Clostridioides difficile grdB (Glycine reductase complex component B gamma subunit (Selenocysteine)) [Q185M3]

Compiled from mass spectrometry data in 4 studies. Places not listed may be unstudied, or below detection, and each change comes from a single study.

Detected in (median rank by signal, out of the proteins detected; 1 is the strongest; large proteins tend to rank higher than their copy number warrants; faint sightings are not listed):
spores; no. 110 of 1100 (1 study)
cultured cells; no. 140 of 1600 (3 studies, 110 to 240)
cultured cells (Clostridioides difficile with Agathobacter rectalis); no. 480 of 1700 (1 study)

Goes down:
Clostridioides difficile 630 grown anaerobically in mGAM medium | co-culture with Agathobacter rectalis vs mono-culture | 4.1-fold (n=4)